== Human proteins in archaeological dental calculus from Great Irish Famine victims ==

Dental calculus is mineralised dental plaque that builds up on teeth during life. It traps proteins from saliva, gingival fluid, immune cells and food, and it can preserve them for centuries. These samples come from people who died in the mid-nineteenth century while living as inmates of a workhouse in Kilkenny, Ireland, during the Great Famine. Only the human proteins identified in the calculus are considered here.

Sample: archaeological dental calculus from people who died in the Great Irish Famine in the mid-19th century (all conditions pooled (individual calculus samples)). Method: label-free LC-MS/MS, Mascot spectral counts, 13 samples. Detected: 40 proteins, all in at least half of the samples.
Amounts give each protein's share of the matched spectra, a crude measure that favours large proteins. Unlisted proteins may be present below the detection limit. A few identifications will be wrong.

• MPO (Myeloperoxidase) [P05164]  170000 ppm
• ALB (Albumin) [P02768]  120000 ppm
• SERPINC1 (Antithrombin-III) [P01008]  94000 ppm
• SERPINA1 (Alpha-1-antitrypsin) [P01009]  61000 ppm
• SERPINA3 (Alpha-1-antichymotrypsin) [P01011]  50000 ppm
• S100A9 (Protein S100-A9) [P06702]  32000 ppm
• LTF (Lactotransferrin) [P02788]  30000 ppm
• S100A8 (Protein S100-A8) [P05109]  29000 ppm
• IGKC (Immunoglobulin kappa constant) [P01834]  26000 ppm
• CTSG (Cathepsin G) [P08311]  26000 ppm
• AMY1A (Alpha-amylase 1A) [P0DUB6]  22000 ppm
• LYZ (Lysozyme C) [P61626]  21000 ppm
• RETN (Resistin) [Q9HD89]  18000 ppm
• SERPINB1 (Leukocyte elastase inhibitor) [P30740]  18000 ppm
• PGLYRP1 (Peptidoglycan recognition protein 1) [O75594]  16000 ppm
• RNASE3 (Eosinophil cationic protein) [P12724]  14000 ppm
• C3 (Complement C3) [P01024]  14000 ppm
• PRTN3 (Myeloblastin) [P24158]  14000 ppm
• DEFA3 (Neutrophil defensin 3) [P59666]  13000 ppm
• COL1A2 (Collagen alpha-2(I) chain) [P08123]  13000 ppm
• COL1A1 (Collagen alpha-1(I) chain) [P02452]  8400 ppm
• BPI (Bactericidal permeability-increasing protein) [P17213]  8100 ppm
• AZU1 (Azurocidin) [P20160]  8100 ppm
• ATP5F1A (ATP synthase F(1) complex subunit alpha, mitochondrial) [P25705]  7100 ppm
• CDA (Cytidine deaminase) [P32320]  7100 ppm
• ELANE (Neutrophil elastase) [P08246]  6600 ppm
• SERPING1 (Plasma protease C1 inhibitor) [P05155]  6500 ppm
• P0DOX5 (Immunoglobulin gamma-1 heavy chain)  6300 ppm
• VTN (Vitronectin) [P04004]  6200 ppm
• SOD3 (Extracellular superoxide dismutase [Cu-Zn]) [P08294]  5400 ppm
• NPM1 (Nucleophosmin) [P06748]  4600 ppm
• IGHA1 (Immunoglobulin heavy constant alpha 1) [P01876]  4600 ppm
• CP (Ceruloplasmin) [P00450]  4600 ppm
• PLBD1 (Phospholipase B-like 1) [Q6P4A8]  4400 ppm
• SERPINB10 (Serpin B10) [P48595]  4300 ppm
• IGHG2 (Immunoglobulin heavy constant gamma 2) [P01859]  4300 ppm
• APCS (Serum amyloid P-component) [P02743]  3200 ppm
• PSAP (Prosaposin) [P07602]  2800 ppm
• TF (Serotransferrin) [P02787]  2500 ppm
• LCN2 (Neutrophil gelatinase-associated lipocalin) [P80188]  2100 ppm

Neutrophil granule proteins lead the list, including myeloperoxidase, cathepsin G, azurocidin, myeloblastin, neutrophil defensin 3 and the S100A8/A9 pair. Serum proteins such as albumin, antithrombin and alpha-1-antitrypsin are also prominent. Together these reflect gingival crevicular fluid and inflammation at the gum margin, and salivary amylase and lysozyme add an oral secretory signal, a pattern typical of preserved calculus. The values are each protein's share of the human spectral counts, not absolute amounts.